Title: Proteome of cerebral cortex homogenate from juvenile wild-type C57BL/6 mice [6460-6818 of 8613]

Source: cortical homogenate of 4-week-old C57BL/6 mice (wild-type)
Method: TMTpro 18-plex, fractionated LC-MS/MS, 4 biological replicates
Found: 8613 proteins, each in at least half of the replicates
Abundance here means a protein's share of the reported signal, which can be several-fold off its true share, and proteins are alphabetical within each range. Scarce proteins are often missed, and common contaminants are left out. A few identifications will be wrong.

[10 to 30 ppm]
6030458C11Rik (UPF0489 protein C5orf22 homolog)
Abcc5 (ATP-binding cassette sub-family C member 5)
Adck2 (Uncharacterized aarF domain-containing protein kinase 2)
Adck5 (Uncharacterized aarF domain-containing protein kinase 5)
Adi1 (Acireductone dioxygenase)
Adra1a (Alpha-1A adrenergic receptor)
Ajap1 (Adherens junction-associated protein 1)
Alk (ALK tyrosine kinase receptor)
Alkbh5 (RNA demethylase ALKBH5)
Amdhd2 (N-acetylglucosamine-6-phosphate deacetylase)
Amotl1 (Angiomotin-like protein 1)
Anapc16 (Anaphase-promoting complex subunit 16)
Ankrd13c (Ankyrin repeat domain-containing protein 13C)
Ankrd52 (Serine/threonine-protein phosphatase 6 regulatory ankyrin repeat subunit C)
Aox1 (Aldehyde oxidase 1)
Apba3 (Amyloid-beta A4 precursor protein-binding family A member 3)
Appbp2 (Amyloid protein-binding protein 2)
Arhgap31 (Rho GTPase-activating protein 31)
Arhgef4 (Rho guanine nucleotide exchange factor 4)
Arid4a (AT-rich interactive domain-containing protein 4A)
Armcx4 (Armadillo repeat containing, X-linked 4)
Asf1a (Histone chaperone ASF1A)
Asic4 (Acid-sensing ion channel 4)
Atg13 (Autophagy-related protein 13)
Atg14 (Beclin 1-associated autophagy-related key regulator)
B2m (Beta-2-microglobulin)
B3galt6 (Beta-1,3-galactosyltransferase 6)
B630019K06Rik (RIKEN cDNA B630019K06 gene)
Bak1 (Bcl-2 homologous antagonist/killer)
Bax (Apoptosis regulator BAX)
Bccip (BRCA2 and CDKN1A-interacting protein)
Bcl7b (B-cell CLL/lymphoma 7 protein family member B)
Bet1 (BET1 homolog)
Bin3 (Bridging integrator 3)
Borcs8 (BLOC-1-related complex subunit 8)
Brd2 (Bromodomain-containing protein 2)
Brd8 (Bromodomain-containing protein 8)
C030006K11Rik (UPF0598 protein C8orf82 homolog)
Caly (Neuron-specific vesicular protein calcyon)
Camk1g (Calcium/calmodulin-dependent protein kinase type 1G)
Cbfb (Core-binding factor subunit beta)
Ccdc137 (Coiled-coil domain-containing protein 137)
Cckbr (Gastrin/cholecystokinin type B receptor)
Cdh20 (Cadherin-20)
Cdk7 (Cyclin-dependent kinase 7)
Cdkn2c (Cyclin-dependent kinase 4 inhibitor C)
Cetn3 (Centrin-3)
Cfap20 (Cilia- and flagella-associated protein 20)
Cfap74 (Cilia- and flagella-associated protein 74)
Chac2 (Putative glutathione-specific gamma-glutamylcyclotransferase 2)
Chd9 (Chromodomain-helicase-DNA-binding protein 9)
Ciao2a (Cytosolic iron-sulfur assembly component 2A)
Cldn10 (Claudin-10)
Cmc2 (COX assembly mitochondrial protein 2 homolog)
Cnep1r1 (Nuclear envelope phosphatase-regulatory subunit 1)
Cnn1 (Calponin-1)
Cnot6l (CCR4-NOT transcription complex subunit 6-like)
Cntnap5b (Contactin-associated protein like 5-2)
Cntnap5c (Contactin-associated protein like 5-3)
Col3a1 (Collagen alpha-1(III) chain)
Cox18 (Cytochrome c oxidase assembly protein COX18, mitochondrial)
Cox20 (Cytochrome c oxidase assembly protein COX20, mitochondrial)
Dab2 (Disabled homolog 2)
Dbr1 (Lariat debranching enzyme)
Dda1 (DET1- and DDB1-associated protein 1)
Dhrs11 (Dehydrogenase/reductase SDR family member 11)
Dhx35 (Probable ATP-dependent RNA helicase DHX35)
Dlc1 (Rho GTPase-activating protein 7)
Dnaaf5 (Dynein axonemal assembly factor 5)
Dnaaf9 (Dynein axonemal assembly factor 9)
Dnal4 (Dynein axonemal light chain 4)
Dnph1 (5-hydroxymethyl-dUMP N-hydrolase)
Dok4 (Docking protein 4)
Dpcd (Protein DPCD)
Dph5 (Diphthine methyl ester synthase)
Dscam (Cell adhesion molecule DSCAM)
Dusp14 (Dual specificity protein phosphatase 14)
Dusp28 (Dual specificity phosphatase 28)
Dyrk1b (Dual specificity tyrosine-phosphorylation-regulated kinase 1B)
Ecel1 (Endothelin-converting enzyme-like 1)
Efna5 (Ephrin-A5)
Ehbp1l1 (EH domain-binding protein 1-like protein 1)
Ehmt2 (Histone-lysine N-methyltransferase EHMT2)
Eif4ebp2 (Eukaryotic translation initiation factor 4E-binding protein 2)
Elac1 (Zinc phosphodiesterase ELAC protein 1)
Emsy (BRCA2-interacting transcriptional repressor EMSY)
Epha10 (Ephrin type-A receptor 10)
Erf (ETS domain-containing transcription factor ERF)
Erg28 (Ergosterol biosynthetic protein 28 homolog)
Ess2 (Splicing factor ESS-2 homolog)
Fam135b (Protein FAM135B)
Fam50a/Fam50b (Protein FAM50A)
Fbxo11 (F-box only protein 11)
Fbxo30 (F-box only protein 30)
Fcer1g (High affinity immunoglobulin epsilon receptor subunit gamma)
Fcgrt (IgG receptor FcRn large subunit p51)
Fgf14 (Fibroblast growth factor 14)
Flrt1 (Leucine-rich repeat transmembrane protein FLRT1)
Foxo3 (Forkhead box protein O3)
Foxp1 (Forkhead box protein P1)
Fxn (Frataxin, mitochondrial)
Gjc3 (Gap junction gamma-3 protein)
Glrx5 (Glutaredoxin-related protein 5, mitochondrial)
Gm49486 (Galectin)
Gorab (RAB6-interacting golgin)
Gpam (Glycerol-3-phosphate acyltransferase 1, mitochondrial)
Gpkow (G-patch domain and KOW motifs-containing protein)
Gpr37 (Prosaposin receptor GPR37)
Gpx3 (Glutathione peroxidase 3)
Grin2d (Glutamate receptor ionotropic, NMDA 2D)
Gstm4 (Glutathione S-transferase Mu 4)
Gtdc1 (tRNA-queuosine alpha-mannosyltransferase)
H2az2/H2az1 (Histone H2A.V)
Hacl1 (2-hydroxyacyl-CoA lyase 1)
Hapln2 (Hyaluronan and proteoglycan link protein 2)
Hapln3 (Hyaluronan and proteoglycan link protein 3)
Hdac10 (Polyamine deacetylase HDAC10)
Helz (Probable helicase with zinc finger domain)
Herpud1 (Homocysteine-responsive endoplasmic reticulum-resident ubiquitin-like domain member 1 protein)
Hexd (Hexosaminidase D)
Hmgb2 (High mobility group protein B2)
Hrh1 (Histamine H1 receptor)
Htr2a (5-hydroxytryptamine receptor 2A)
Hyi (Putative hydroxypyruvate isomerase)
Icam2 (Intercellular adhesion molecule 2)
Iffo1 (Non-homologous end joining factor IFFO1)
Ift27 (Intraflagellar transport protein 27 homolog)
Ift52 (Intraflagellar transport protein 52 homolog)
Ift88 (Intraflagellar transport protein 88 homolog)
Il16 (Pro-interleukin-16)
Impa2 (Inositol monophosphatase 2)
Ints6 (Integrator complex subunit 6)
Itih4 (Inter alpha-trypsin inhibitor, heavy chain 4)
Itpr3 (Inositol 1,4,5-trisphosphate-gated calcium channel ITPR3)
Jund/Jun (Transcription factor JunD)
Kbtbd4 (Kelch repeat and BTB domain-containing protein 4)
Kcnd1 (A-type voltage-gated potassium channel KCND1)
Kcnf1 (Voltage-gated potassium channel regulatory subunit KCNF1)
Kcnh3 (Voltage-gated inwardly rectifying potassium channel KCNH3)
Kcnj16 (Inward rectifier potassium channel 16)
Kdm5a (Lysine-specific demethylase 5A)
Klhdc7a (Kelch domain-containing protein 7A)
Krr1 (KRR1 small subunit processome component homolog)
Kti12 (Protein KTI12 homolog)
Lbhd2 (LBH domain containing 2)
Lig3 (DNA ligase 3)
Lmo4 (LIM domain transcription factor LMO4)
Lrp11 (Low-density lipoprotein receptor-related protein 11)
Lrrc10b (Leucine rich repeat containing 10B)
Lyrm1 (LYR motif-containing protein 1)
Lyrm9 (LYR motif-containing protein 9)
Mal2 (Protein MAL2)
Man2b2 (Epididymis-specific alpha-mannosidase)
Map3k12 (Mitogen-activated protein kinase kinase kinase 12)
Mapk4 (Mitogen-activated protein kinase 4)
Mapkapk2 (MAP kinase-activated protein kinase 2)
Mapkbp1 (Mitogen-activated protein kinase-binding protein 1)
Max (Protein max)
Mbd1 (Methyl-CpG-binding domain protein 1)
Mea1 (Male-enhanced antigen 1)
Med1 (Mediator of RNA polymerase II transcription subunit 1)
Med30 (Mediator of RNA polymerase II transcription subunit 30)
Med4 (Mediator of RNA polymerase II transcription subunit 4)
Med9 (Mediator of RNA polymerase II transcription subunit 9)
Meis2/Meis1 (Homeobox protein Meis2)
Mettl21A (Protein N-lysine methyltransferase METTL21A)
Mettl3 (N(6)-adenosine-methyltransferase catalytic subunit METTL3)
Mfsd10 (Major facilitator superfamily domain-containing protein 10)
Morf4l2 (Mortality factor 4-like protein 2)
Mre11 (Double-strand break repair protein MRE11)
Mrm1 (rRNA methyltransferase 1, mitochondrial)
Mrpl27 (Large ribosomal subunit protein bL27m)
Mrpl48 (Large ribosomal subunit protein mL48)
Mrpl51 (Large ribosomal subunit protein mL51)
Mrpl54 (Large ribosomal subunit protein mL54)
Mrps24 (Small ribosomal subunit protein uS3m)
Mrps33 (Small ribosomal subunit protein mS33)
Msi1 (RNA-binding protein Musashi homolog 1)
Mtatp8 (ATP synthase F(0) complex subunit 8)
Mtrr (Methionine synthase reductase)
Mxra7 (Matrix-remodelling associated 7)
Myoc (Myocilin)
Mzt1 (Mitotic-spindle organizing protein 1)
Nat8f1/Nat8/Nat8b-ps/… (N-acetyltransferase 8F1)
Nek4 (Serine/threonine-protein kinase Nek4)
Nfia (Nuclear factor 1 A-type)
Nfxl1 (Nuclear transcription factor, X-box binding-like 1)
Nhp2 (H/ACA ribonucleoprotein complex subunit 2)
Niban1 (Protein Niban 1)
Nip7 (60S ribosome subunit biogenesis protein NIP7 homolog)
Nmnat3 (Nicotinamide/nicotinic acid mononucleotide adenylyltransferase 3)
Nop10 (H/ACA ribonucleoprotein complex subunit 3)
Nop2 (28S rRNA (cytosine-C(5))-methyltransferase)
Nop53 (Ribosome biogenesis protein NOP53)
Npr2 (Atrial natriuretic peptide receptor 2)
Nprl2 (GATOR1 complex protein NPRL2)
Nr1d2 (Nuclear receptor subfamily 1 group D member 2)
Nt5dc2 (5'-nucleotidase domain containing 2)
Ntpcr (Cancer-related nucleoside-triphosphatase homolog)
Nudt4 (Diphosphoinositol polyphosphate phosphohydrolase 2)
Nwd1 (NACHT domain- and WD repeat-containing protein 1)
Omp (Olfactory marker protein)
Oxa1l (Mitochondrial inner membrane protein OXA1L)
Pcdh11x (Protocadherin 11 X-linked)
Pcnx2 (Pecanex-like protein 2)
Peli1/Peli3 (E3 ubiquitin-protein ligase pellino homolog 1)
Pex10 (Peroxisome biogenesis factor 10)
Pgghg (Protein-glucosylgalactosylhydroxylysine glucosidase)
Pgm5 (Phosphoglucomutase-like protein 5)
Phc2 (Polyhomeotic-like protein 2)
Phlda3 (Pleckstrin homology-like domain family A member 3)
Phrf1 (PHD and RING finger domain-containing protein 1)
Pin4 (Peptidyl-prolyl cis-trans isomerase NIMA-interacting 4)
Plekhg1 (Pleckstrin homology domain containing, family G (with RhoGef domain) member 1)
Plpp7 (Inactive phospholipid phosphatase 7)
Pml (Protein PML)
Pnma8a (Paraneoplastic antigen-like protein 8A)
Polr1d (DNA-directed RNA polymerases I and III subunit RPAC2)
Polr3f (DNA-directed RNA polymerase III subunit RPC6)
Ppm1k (Protein phosphatase Mn(2+)-dependent 1K)
Prpf18 (Pre-mRNA-splicing factor 18)
Prpf38a (Pre-mRNA-splicing factor 38A)
Prpf39 (Pre-mRNA-processing factor 39)
Ptdss1 (Phosphatidylserine synthase 1)
Ptprc (Receptor-type tyrosine-protein phosphatase C)
Ptprm (Receptor-type tyrosine-protein phosphatase mu)
Pum3 (Pumilio homolog 3)
Pxdn (Peroxidasin homolog)
Q5EBG8 (Uncharacterized protein C1orf50 homolog)
Q80X32 (UPF0461 protein C5orf24 homolog)
Q8BN57 (Protein C3orf33 homolog)
Qtrt1 (Queuine tRNA-ribosyltransferase catalytic subunit 1)
Rab11fip3 (Rab11 family-interacting protein 3)
Rab2b (Ras-related protein Rab-2B)
Rab40c (Ras-related protein Rab-40C)
Rab43 (Ras-related protein Rab-43)
Rasip1 (Ras-interacting protein 1)
Rassf5 (Ras association domain-containing protein 5)
Rbm15b (Putative RNA-binding protein 15B)
Rbms1/Rbms3 (RNA-binding motif, single-stranded-interacting protein 1)
Rbx1 (E3 ubiquitin-protein ligase RBX1)
Rc3h1 (Roquin-1)
Rcbtb1 (RCC1 and BTB domain-containing protein 1)
Rchy1 (RING finger and CHY zinc finger domain-containing protein 1)
Reep3 (Receptor expression-enhancing protein 3)
Reep6 (Receptor expression-enhancing protein 6)
Renbp (N-acylglucosamine 2-epimerase)
Retreg1 (Reticulophagy regulator 1)
Rfesd (Rieske domain-containing protein)
Rgl2 (Ral guanine nucleotide dissociation stimulator-like 2)
Rhbdl3 (Rhomboid-related protein 3)
Rpa2 (Replication protein A 32 kDa subunit)
Rpa3 (Replication protein A 14 kDa subunit)
Rps10 (Small ribosomal subunit protein eS10)
Rpusd3 (Mitochondrial mRNA pseudouridine synthase Rpusd3)
Rundc1 (RUN domain-containing protein 1)
Rxrb/Rxra/Rxrg (Retinoic acid receptor RXR-beta)
S100a11 (Protein S100-A11)
S1pr5 (Sphingosine 1-phosphate receptor 5)
Samd14 (Sterile alpha motif domain-containing protein 14)
Sap30bp (SAP30-binding protein)
Sc5d (Lathosterol oxidase)
Scyl3 (Protein-associating with the carboxyl-terminal domain of ezrin)
Sdc2 (Syndecan-2)
Selenow (Selenoprotein W)
Sema4f (Semaphorin-4F)
Sema5a (Semaphorin-5A)
Sema6a (Semaphorin-6A)
Senp3 (Sentrin-specific protease 3)
Senp8 (Sentrin-specific protease 8)
Serf2 (Small EDRK-rich factor 2)
Setd2 (Histone-lysine N-methyltransferase SETD2)
Sgcd (Delta-sarcoglycan)
Sh3bp5 (SH3 domain-binding protein 5)
Sh3d19 (SH3 domain-containing protein 19)
Sh3rf3 (E3 ubiquitin-protein ligase SH3RF3)
Shb (SH2 domain-containing adapter protein B)
Siae (Sialate O-acetylesterase)
Skp2 (S-phase kinase-associated protein 2)
Slc13a4 (Solute carrier family 13 (sodium/sulfate symporters), member 4)
Slc15a4 (Solute carrier family 15 member 4)
Slc25a33 (Solute carrier family 25 member 33)
Slc25a36 (Solute carrier family 25 member 36)
Slc26a6 (Solute carrier family 26 member 6)
Slc27a3 (Long-chain fatty acid transport protein 3)
Slc29a1 (Equilibrative nucleoside transporter 1)
Slc35a4
Slc37a4 (Solute carrier family 37 (glucose-6-phosphate transporter), member 4)
Slc38a2 (Sodium-coupled neutral amino acid symporter 2)
Slc4a1ap (Solute carrier family 4 (anion exchanger), member 1, adaptor protein)
Slc6a15 (Sodium-dependent neutral amino acid transporter B(0)AT2)
Smdt1 (Essential MCU regulator, mitochondrial)
Smug1 (Single-strand selective monofunctional uracil DNA glycosylase)
Snrpe (Small nuclear ribonucleoprotein E)
Snx24 (Sorting nexin-24)
Spire2 (Protein spire homolog 2)
Spry2 (Protein sprouty homolog 2)
Spryd7 (SPRY domain-containing protein 7)
Sstr2 (Somatostatin receptor type 2)
St3gal5 (Lactosylceramide alpha-2,3-sialyltransferase)
Stard5 (StAR-related lipid transfer protein 5)
Stx2 (Syntaxin-2)
Sulf2 (Extracellular sulfatase Sulf-2)
Surf6 (Surfeit locus protein 6)
Synpo2 (Synaptopodin-2)
Sytl5 (Synaptotagmin-like protein 5)
Taf5 (Transcription initiation factor TFIID subunit 5)
Tango6 (Transport and Golgi organization protein 6 homolog)
Tarbp2 (RISC-loading complex subunit TARBP2)
Tbc1d9 (TBC1 domain family member 9)
Tbpl1 (TATA box-binding protein-like 1)
Tfcp2 (Alpha-globin transcription factor CP2)
Tlcd3b (Ceramide synthase)
Tlcd4 (TLC domain-containing protein 4)
Tmem145 (Transmembrane protein 145)
Tmem151a (Transmembrane protein 151A)
Tmem175 (Endosomal/lysosomal proton channel TMEM175)
Tmem205 (Transmembrane protein 205)
Tmem229a (Transmembrane protein 229A)
Tmem25 (Transmembrane protein 25)
Tmem254 (Transmembrane protein 254)
Tmem256 (Transmembrane protein 256)
Tmppe (Transmembrane protein with metallophosphoesterase domain)
Tnrc6c (Trinucleotide repeat-containing gene 6C protein)
Tns2 (Tensin-2)
Tom1l1 (TOM1-like protein 1)
Trim65 (E3 ubiquitin-protein ligase TRIM65)
Trmt61a (tRNA (adenine(58)-N(1))-methyltransferase catalytic subunit TRMT61A)
Trpc6/Trpc7 (Short transient receptor potential channel 6)
Tulp3 (Tubby-related protein 3)
Ube2j2 (Ubiquitin-conjugating enzyme E2 J2)
Ucp3 (Putative mitochondrial transporter UCP3)
Ugt1a7 (UDP-glucuronosyltransferase 1A7)
Unc5b (Netrin receptor UNC5B)
Urb1 (Nucleolar pre-ribosomal-associated protein 1)
Uri1 (Unconventional prefoldin RPB5 interactor)
Utp11 (Probable U3 small nucleolar RNA-associated protein 11)
Utp14a (U3 small nucleolar RNA-associated protein 14 homolog A)
Vamp3 (Vesicle-associated membrane protein 3)
Vma22 (Vacuolar ATPase assembly protein VMA22)
Vrk1 (Serine/threonine-protein kinase VRK1)
Wdfy1 (WD repeat and FYVE domain-containing protein 1)
Wdr36 (WD repeat domain 36)
Wdsub1 (WD repeat, SAM and U-box domain-containing protein 1)
Wiz (Protein Wiz)
Xpc (DNA repair protein complementing XP-C cells homolog)
Yap1 (Transcriptional coactivator YAP1)
Yy1/Yy2 (Transcriptional repressor protein YY1)
Zc3h13 (Zinc finger CCCH domain-containing protein 13)
Zcchc18 (Zinc finger CCHC domain-containing protein 18)
Zcrb1 (Zinc finger CCHC-type and RNA-binding motif-containing protein 1)
Zdhhc9 (Palmitoyltransferase ZDHHC9)
Zeb2 (Zinc finger E-box-binding homeobox 2)
Zfp512b (Zinc finger protein 512B)
Zfyve26 (Zinc finger FYVE domain-containing protein 26)
Zhx2 (Zinc fingers and homeoboxes protein 2)
Zhx3 (Zinc fingers and homeoboxes protein 3)
Znf346 (Zinc finger protein 346)
Znf622 (Cytoplasmic 60S subunit biogenesis factor ZNF622)